## Epsin-4 (ENT4) in Saccharomyces cerevisiae [Q07872]

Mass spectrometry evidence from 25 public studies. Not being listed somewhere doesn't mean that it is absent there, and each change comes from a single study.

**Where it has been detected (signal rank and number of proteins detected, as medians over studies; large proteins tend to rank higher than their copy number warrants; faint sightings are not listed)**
- cultured cells	#2200 of 3900 (20 studies, middle half 1600 to 2600)

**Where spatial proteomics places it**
- actin-associated	yeast cells
- actin cytoskeleton	yeast cells

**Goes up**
- Saccharomyces cerevisiae cells | UPF3 deletion vs wild type | 2.2× (n=4)

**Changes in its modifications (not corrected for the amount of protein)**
- S155 phosphorylation (Q07872): Saccharomyces cerevisiae wild-type cells grown in synthetic dextrose complete medium | nitrogen starvation vs exponential growth, wild type | 1.6× higher (n=6)
- S155 phosphorylation (Q07872): Saccharomyces cerevisiae BY4741 cells | starvation vs exponential growth | 1.9× lower (n=2)
- S163 phosphorylation (Q07872): Saccharomyces cerevisiae cells grown in SD medium | 8 days of starvation vs exponential growth, both untreated | 3.7× higher (n=3)
- S163 phosphorylation (Q07872): Saccharomyces cerevisiae wild-type cells grown in synthetic dextrose complete medium | nitrogen starvation vs exponential growth, wild type | 1.5× higher (n=6)
- S163 phosphorylation (Q07872): Saccharomyces cerevisiae BY4741 cells | starvation vs exponential growth | 11× higher (n=2)
- S167 phosphorylation (Q07872): Saccharomyces cerevisiae cells grown in SD medium | 8 days of starvation vs exponential growth, both untreated | quantified only in day 8 untreated (n=3)
- S176 phosphorylation (Q07872): Saccharomyces cerevisiae wild-type cells grown in synthetic dextrose complete medium | nitrogen starvation vs exponential growth, wild type | 1.6× higher (n=6)
- S182 phosphorylation (Q07872): Saccharomyces cerevisiae cells grown in synthetic dextrose complete medium | rapamycin for 1 h vs untreated, in npr1 deletion cells | 1.6× higher (n=3)
- S182 phosphorylation (Q07872): Saccharomyces cerevisiae cells grown in SD medium | 8 days of starvation vs exponential growth, both untreated | 5.1× lower (n=3)
- S182 phosphorylation (Q07872): Saccharomyces cerevisiae wild-type cells grown in synthetic dextrose complete medium | nitrogen starvation vs exponential growth, wild type | 1.6× higher (n=6)
- S182 phosphorylation (Q07872): Saccharomyces cerevisiae BY4741 cells | starvation vs exponential growth | 4.9× lower (n=2)
- S195 phosphorylation (Q07872): Saccharomyces cerevisiae cells grown in SD medium | heat shock vs exponential growth, both untreated | 2.2× lower (n=3)
- S195 phosphorylation (Q07872): Saccharomyces cerevisiae wild-type cells grown in synthetic dextrose complete medium | nitrogen starvation vs exponential growth, wild type | 2× higher (n=6)
- T179 phosphorylation (Q07872): Saccharomyces cerevisiae wild-type cells grown in synthetic dextrose complete medium | nitrogen starvation vs exponential growth, wild type | 2.1× higher (n=6)